## Monosome-fraction proteins in Saccharomyces cerevisiae after brief hydrogen peroxide exposure (rows 1–162 of 324)

BY4741 yeast were exposed to 0.45 mM hydrogen peroxide for 15 minutes and compared with untreated cultures. Oxidative stress activates the integrated stress response: the kinase Gcn2 phosphorylates eIF2α, translation initiation falls, and ribosomes run off mRNAs into the 80S monosome peak. Cells were formaldehyde-fixed, and the monosome fraction from sucrose gradients was analysed by label-free mass spectrometry.

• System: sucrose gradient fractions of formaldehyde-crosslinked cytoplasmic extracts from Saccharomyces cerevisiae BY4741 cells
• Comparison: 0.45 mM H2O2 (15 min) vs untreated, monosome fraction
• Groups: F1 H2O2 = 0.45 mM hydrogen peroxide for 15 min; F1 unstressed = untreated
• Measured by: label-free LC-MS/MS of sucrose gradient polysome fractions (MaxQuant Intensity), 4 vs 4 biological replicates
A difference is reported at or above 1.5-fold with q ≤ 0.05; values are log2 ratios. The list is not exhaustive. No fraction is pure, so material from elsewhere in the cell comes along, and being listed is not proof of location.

Of 912 proteins tested, 182 were higher and 142 lower in “F1 H2O2” than in “F1 unstressed”.

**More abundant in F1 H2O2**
{"gene": "RPP1A", "accession": "P05318", "log2_fold_change": "+5.7", "q": 0.005}
{"gene": "RPS19B", "accession": "P07281", "log2_fold_change": "+5.1", "q": 0.008}
{"gene": "RPL21A", "accession": "Q02753", "log2_fold_change": "+4.5", "q": 0.001}
{"gene": "AVT7", "accession": "P40501", "log2_fold_change": "+4.0", "q": "3e-05"}
{"gene": "YJL068C", "accession": "P40363", "log2_fold_change": "+3.9", "q": 0.0008}
{"gene": "UBP3", "accession": "Q01477", "log2_fold_change": "+3.8", "q": 0.0007}
{"gene": "TOM1", "accession": "Q03280", "log2_fold_change": "+3.6", "q": 0.007}
{"gene": "RPL4A", "accession": "P10664", "log2_fold_change": "+3.2", "q": 0.007}
{"gene": "RPL42B/RPL42A", "accession": "P0CX28", "log2_fold_change": "+3.2", "q": 0.02}
{"gene": "RPL8B", "accession": "P29453", "log2_fold_change": "+3.2", "q": 0.0001}
{"gene": "RPL26A", "accession": "P05743", "log2_fold_change": "+3.2", "q": 0.01}
{"gene": "RPL21B", "accession": "Q12672", "log2_fold_change": "+3.1", "q": 0.01}
{"gene": "RPL8A", "accession": "P17076", "log2_fold_change": "+2.9", "q": 0.0006}
{"gene": "RPP2A", "accession": "P05319", "log2_fold_change": "+2.9", "q": 0.0008}
{"gene": "RPS21B", "accession": "Q3E754", "log2_fold_change": "+2.9", "q": 0.002}
{"gene": "RPL3", "accession": "P14126", "log2_fold_change": "+2.9", "q": "6e-06"}
{"gene": "IMP3", "accession": "P32899", "log2_fold_change": "+2.9", "q": 0.01}
{"gene": "RPS10A/RPS10B", "accession": "Q08745", "log2_fold_change": "+2.9", "q": "5e-05"}
{"gene": "HYP2", "accession": "P23301", "log2_fold_change": "+2.8", "q": 0.0002}
{"gene": "RPL28", "accession": "P02406", "log2_fold_change": "+2.8", "q": 0.0001}
{"gene": "RPS21A", "accession": "P0C0V8", "log2_fold_change": "+2.8", "q": 0.0008}
{"gene": "MDN1", "accession": "Q12019", "log2_fold_change": "+2.7", "q": 0.003}
{"gene": "RPS2", "accession": "P25443", "log2_fold_change": "+2.6", "q": "7e-06"}
{"gene": "RPS15", "accession": "Q01855", "log2_fold_change": "+2.6", "q": 0.004}
{"gene": "RPS7A", "accession": "P26786", "log2_fold_change": "+2.6", "q": 0.0001}
{"gene": "RPP2B", "accession": "P02400", "log2_fold_change": "+2.6", "q": 0.0002}
{"gene": "RPS25A/RPS25B", "accession": "Q3E792", "log2_fold_change": "+2.6", "q": 0.0005}
{"gene": "RPS26A/RPS26B", "accession": "P39938", "log2_fold_change": "+2.6", "q": 0.0004}
{"gene": "EFT1", "accession": "P32324", "log2_fold_change": "+2.6", "q": "7e-06"}
{"gene": "RPS22B/RPS22A", "accession": "Q3E7Y3", "log2_fold_change": "+2.6", "q": 0.0002}
{"gene": "RAI1", "accession": "P53063", "log2_fold_change": "+2.6", "q": 0.007}
{"gene": "STM1", "accession": "P39015", "log2_fold_change": "+2.6", "q": 0.0003}
{"gene": "RPL1B/RPL1A", "accession": "P0CX44", "log2_fold_change": "+2.6", "q": "2e-05"}
{"gene": "TPS2", "accession": "P31688", "log2_fold_change": "+2.5", "q": 0.007}
{"gene": "RPL31B", "accession": "P0C2H9", "log2_fold_change": "+2.5", "q": 0.02}
{"gene": "RPS23B/RPS23A", "accession": "P0CX30", "log2_fold_change": "+2.5", "q": 0.0005}
{"gene": "RPL5", "accession": "P26321", "log2_fold_change": "+2.5", "q": "7e-06"}
{"gene": "RPL10", "accession": "P41805", "log2_fold_change": "+2.5", "q": "7e-05"}
{"gene": "RPS29A", "accession": "P41057", "log2_fold_change": "+2.5", "q": 0.008}
{"gene": "RPL32", "accession": "P38061", "log2_fold_change": "+2.5", "q": 0.0002}
{"gene": "RPS12", "accession": "P48589", "log2_fold_change": "+2.4", "q": 0.0003}
{"gene": "CLU1", "accession": "Q03690", "log2_fold_change": "+2.4", "q": "3e-05"}
{"gene": "RPL24A", "accession": "P04449", "log2_fold_change": "+2.4", "q": 0.004}
{"gene": "RPL6A", "accession": "Q02326", "log2_fold_change": "+2.4", "q": 0.0006}
{"gene": "ASC1", "accession": "P38011", "log2_fold_change": "+2.4", "q": "6e-06"}
{"gene": "RPS4B/RPS4A", "accession": "P0CX36", "log2_fold_change": "+2.4", "q": 0.0006}
{"gene": "RPS24B/RPS24A", "accession": "P0CX32", "log2_fold_change": "+2.4", "q": "5e-05"}
{"gene": "RPL31A", "accession": "P0C2H8", "log2_fold_change": "+2.4", "q": 0.01}
{"gene": "RPS1B", "accession": "P23248", "log2_fold_change": "+2.4", "q": 0.0002}
{"gene": "KEL3", "accession": "Q08979", "log2_fold_change": "+2.4", "q": 0.0006}
{"gene": "RPL17A", "accession": "P05740", "log2_fold_change": "+2.4", "q": 0.002}
{"gene": "RPS5", "accession": "P26783", "log2_fold_change": "+2.4", "q": "5e-05"}
{"gene": "NOP6", "accession": "Q07623", "log2_fold_change": "+2.3", "q": 0.0005}
{"gene": "RPL34A/RPL34B", "accession": "P87262", "log2_fold_change": "+2.3", "q": 0.001}
{"gene": "RPS6B/RPS6A", "accession": "P0CX38", "log2_fold_change": "+2.3", "q": 0.0002}
{"gene": "RPL15A", "accession": "P05748", "log2_fold_change": "+2.3", "q": 0.0007}
{"gene": "RPL23B/RPL23A", "accession": "P0CX42", "log2_fold_change": "+2.3", "q": "4e-05"}
{"gene": "RPL33A", "accession": "P05744", "log2_fold_change": "+2.3", "q": "5e-05"}
{"gene": "RPL30", "accession": "P14120", "log2_fold_change": "+2.3", "q": "7e-05"}
{"gene": "RPL17B", "accession": "P46990", "log2_fold_change": "+2.3", "q": 0.003}
{"gene": "RPS8B/RPS8A", "accession": "P0CX40", "log2_fold_change": "+2.3", "q": "4e-05"}
{"gene": "RPS1A", "accession": "P33442", "log2_fold_change": "+2.3", "q": 0.0001}
{"gene": "RPS7B", "accession": "P48164", "log2_fold_change": "+2.2", "q": 0.0003}
{"gene": "PBP2", "accession": "P38151", "log2_fold_change": "+2.2", "q": 0.0002}
{"gene": "ZUO1", "accession": "P32527", "log2_fold_change": "+2.2", "q": 0.0001}
{"gene": "RPL9B", "accession": "P51401", "log2_fold_change": "+2.2", "q": "3e-05"}
{"gene": "RPS27B/RPS27A", "accession": "P38711", "log2_fold_change": "+2.2", "q": 0.0009}
{"gene": "RPP0", "accession": "P05317", "log2_fold_change": "+2.2", "q": "5e-05"}
{"gene": "RPL2B/RPL2A", "accession": "P0CX46", "log2_fold_change": "+2.2", "q": "5e-05"}
{"gene": "RPL9A", "accession": "P05738", "log2_fold_change": "+2.2", "q": "4e-05"}
{"gene": "FUN12", "accession": "P39730", "log2_fold_change": "+2.2", "q": 0.0001}
{"gene": "RPS3", "accession": "P05750", "log2_fold_change": "+2.2", "q": "5e-05"}
{"gene": "RPL19B/RPL19A", "accession": "P0CX83", "log2_fold_change": "+2.2", "q": 0.002}
{"gene": "NPL4", "accession": "P33755", "log2_fold_change": "+2.2", "q": 0.04}
{"gene": "RPS13", "accession": "P05756", "log2_fold_change": "+2.2", "q": 0.0007}
{"gene": "RPL20B/RPL20A", "accession": "P0CX24", "log2_fold_change": "+2.1", "q": "7e-05"}
{"gene": "RPS17B/RPS17A", "accession": "P14127", "log2_fold_change": "+2.1", "q": 0.003}
{"gene": "RPL27A/RPL27B", "accession": "P0C2H6", "log2_fold_change": "+2.1", "q": 0.0005}
{"gene": "RPS20", "accession": "P38701", "log2_fold_change": "+2.1", "q": 0.0005}
{"gene": "ADE3", "accession": "P07245", "log2_fold_change": "+2.1", "q": "8e-05"}
{"gene": "RPL22A", "accession": "P05749", "log2_fold_change": "+2.1", "q": 0.0001}

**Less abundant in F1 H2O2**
{"gene": "TSL1", "accession": "P38427", "log2_fold_change": -5.3, "q": "4e-05"}
{"gene": "CPR3", "accession": "P25719", "log2_fold_change": -2.4, "q": 0.001}
{"gene": "SMT3", "accession": "Q12306", "log2_fold_change": -2.1, "q": 0.001}
{"gene": "PRE9", "accession": "P23638", "log2_fold_change": -2.1, "q": 0.0009}
{"gene": "RET2", "accession": "P43621", "log2_fold_change": -2.1, "q": 0.001}
{"gene": "VMA4", "accession": "P22203", "log2_fold_change": -2.1, "q": 0.007}
{"gene": "HCH1", "accession": "P53834", "log2_fold_change": -2.0, "q": 0.005}
{"gene": "DUT1", "accession": "P33317", "log2_fold_change": -2.0, "q": 0.01}
{"gene": "HHF1", "accession": "P02309", "log2_fold_change": -2.0, "q": 0.01}
{"gene": "YLR179C", "accession": "Q06252", "log2_fold_change": -1.9, "q": 0.04}
{"gene": "CPA1", "accession": "P07258", "log2_fold_change": -1.9, "q": 0.02}
{"gene": "GSH2", "accession": "Q08220", "log2_fold_change": -1.9, "q": 0.004}
{"gene": "LAP3", "accession": "Q01532", "log2_fold_change": -1.8, "q": 0.009}
{"gene": "PCM1", "accession": "P38628", "log2_fold_change": -1.8, "q": 0.01}
{"gene": "VIP1", "accession": "Q06685", "log2_fold_change": -1.8, "q": 0.02}
{"gene": "ZWF1", "accession": "P11412", "log2_fold_change": -1.8, "q": 0.009}
{"gene": "RKI1", "accession": "Q12189", "log2_fold_change": -1.8, "q": 0.001}
{"gene": "BAT1", "accession": "P38891", "log2_fold_change": -1.8, "q": 0.003}
{"gene": "ELP2", "accession": "P42935", "log2_fold_change": -1.8, "q": 0.05}
{"gene": "EXG1", "accession": "P23776", "log2_fold_change": -1.7, "q": 0.02}
{"gene": "GCV2", "accession": "P49095", "log2_fold_change": -1.7, "q": 0.01}
{"gene": "QCR2", "accession": "P07257", "log2_fold_change": -1.7, "q": 0.004}
{"gene": "PDX3", "accession": "P38075", "log2_fold_change": -1.7, "q": 0.006}
{"gene": "PET9", "accession": "P18239", "log2_fold_change": -1.7, "q": 0.04}
{"gene": "YMR226C", "accession": "Q05016", "log2_fold_change": -1.7, "q": 0.001}
{"gene": "HIS7", "accession": "P33734", "log2_fold_change": -1.7, "q": 0.005}
{"gene": "SOD1", "accession": "P00445", "log2_fold_change": -1.7, "q": 0.002}
{"gene": "VPH1", "accession": "P32563", "log2_fold_change": -1.6, "q": 0.001}
{"gene": "AAH1", "accession": "P53909", "log2_fold_change": -1.6, "q": 0.002}
{"gene": "VPS21", "accession": "P36017", "log2_fold_change": -1.6, "q": 0.05}
{"gene": "NOT3", "accession": "P06102", "log2_fold_change": -1.6, "q": 0.04}
{"gene": "ADH3", "accession": "P07246", "log2_fold_change": -1.6, "q": 0.003}
{"gene": "MET22", "accession": "P32179", "log2_fold_change": -1.6, "q": 0.004}
{"gene": "FPR3", "accession": "P38911", "log2_fold_change": -1.6, "q": 0.005}
{"gene": "ILV6", "accession": "P25605", "log2_fold_change": -1.6, "q": 0.004}
{"gene": "ALD4", "accession": "P46367", "log2_fold_change": -1.6, "q": 0.01}
{"gene": "MDH1", "accession": "P17505", "log2_fold_change": -1.6, "q": 0.003}
{"gene": "ILV2", "accession": "P07342", "log2_fold_change": -1.6, "q": 0.002}
{"gene": "ILV3", "accession": "P39522", "log2_fold_change": -1.6, "q": 0.001}
{"gene": "YNL108C", "accession": "P53929", "log2_fold_change": -1.5, "q": 0.002}
{"gene": "SAC1", "accession": "P32368", "log2_fold_change": -1.5, "q": 0.008}
{"gene": "IDI1", "accession": "P15496", "log2_fold_change": -1.5, "q": 0.02}
{"gene": "BMH1", "accession": "P29311", "log2_fold_change": -1.5, "q": 0.007}
{"gene": "ERV46", "accession": "P39727", "log2_fold_change": -1.5, "q": 0.001}
{"gene": "RPN5", "accession": "Q12250", "log2_fold_change": -1.5, "q": 0.02}
{"gene": "YMR099C", "accession": "Q03161", "log2_fold_change": -1.5, "q": 0.02}
{"gene": "TAL1", "accession": "P15019", "log2_fold_change": -1.4, "q": 0.0008}
{"gene": "STE4", "accession": "P18851", "log2_fold_change": -1.4, "q": 0.01}
{"gene": "RPN10", "accession": "P38886", "log2_fold_change": -1.4, "q": 0.02}
{"gene": "NIF3", "accession": "P53081", "log2_fold_change": -1.4, "q": 0.01}
{"gene": "LSC1", "accession": "P53598", "log2_fold_change": -1.4, "q": 0.02}
{"gene": "IDH1", "accession": "P28834", "log2_fold_change": -1.4, "q": 0.004}
{"gene": "AIP1", "accession": "P46680", "log2_fold_change": -1.4, "q": 0.01}
{"gene": "LEU4", "accession": "P06208", "log2_fold_change": -1.4, "q": 0.01}
{"gene": "DYS1", "accession": "P38791", "log2_fold_change": -1.3, "q": 0.007}
{"gene": "YOL057W", "accession": "Q08225", "log2_fold_change": -1.3, "q": 0.02}
{"gene": "SFA1", "accession": "P32771", "log2_fold_change": -1.3, "q": 0.03}
{"gene": "CAR1", "accession": "P00812", "log2_fold_change": -1.3, "q": 0.04}
{"gene": "SOL3", "accession": "P38858", "log2_fold_change": -1.3, "q": 0.01}
{"gene": "SAM4", "accession": "Q08985", "log2_fold_change": -1.3, "q": 0.01}
{"gene": "ATP2", "accession": "P00830", "log2_fold_change": -1.3, "q": 0.001}
{"gene": "LYS2", "accession": "P07702", "log2_fold_change": -1.3, "q": 0.02}
{"gene": "GRE3", "accession": "P38715", "log2_fold_change": -1.3, "q": 0.04}
{"gene": "ERV29", "accession": "P53337", "log2_fold_change": -1.3, "q": 0.04}
{"gene": "TRX1", "accession": "P22217", "log2_fold_change": -1.3, "q": 0.02}
{"gene": "PNO1", "accession": "Q99216", "log2_fold_change": -1.3, "q": 0.04}
{"gene": "LPD1", "accession": "P09624", "log2_fold_change": -1.3, "q": 0.0004}
{"gene": "RPN3", "accession": "P40016", "log2_fold_change": -1.3, "q": 0.03}
{"gene": "PRE6", "accession": "P40303", "log2_fold_change": -1.2, "q": 0.009}
{"gene": "SHB17", "accession": "P36136", "log2_fold_change": -1.2, "q": 0.02}
{"gene": "DAK1", "accession": "P54838", "log2_fold_change": -1.2, "q": 0.002}
{"gene": "PRE8", "accession": "P23639", "log2_fold_change": -1.2, "q": 0.005}
{"gene": "ERP1", "accession": "Q05359", "log2_fold_change": -1.2, "q": 0.04}
{"gene": "TIF4631", "accession": "P39935", "log2_fold_change": -1.2, "q": 0.02}
{"gene": "ADE1", "accession": "P27616", "log2_fold_change": -1.2, "q": 0.007}
{"gene": "LYS12", "accession": "P40495", "log2_fold_change": -1.2, "q": 0.04}
{"gene": "ATP1", "accession": "P07251", "log2_fold_change": -1.2, "q": 0.004}
{"gene": "YMR027W", "accession": "Q04371", "log2_fold_change": -1.2, "q": 0.05}
{"gene": "PMI40", "accession": "P29952", "log2_fold_change": -1.2, "q": 0.008}
{"gene": "TRR1", "accession": "P29509", "log2_fold_change": -1.2, "q": 0.03}
{"gene": "LIA1", "accession": "P47120", "log2_fold_change": -1.2, "q": 0.03}

Ribosomal proteins rise strongly in the monosome fraction, as expected when polysomes collapse and ribosomes accumulate as 80S particles. Non-ribosomal proteins such as mitochondrial enzymes and proteasome subunits fall, largely because ribosomes now make up more of the fraction. The elongation factors eEF2 (EFT1) and eIF5A (HYP2) also rise, consistent with more elongation factor bound to stalled or paused ribosomes under stress.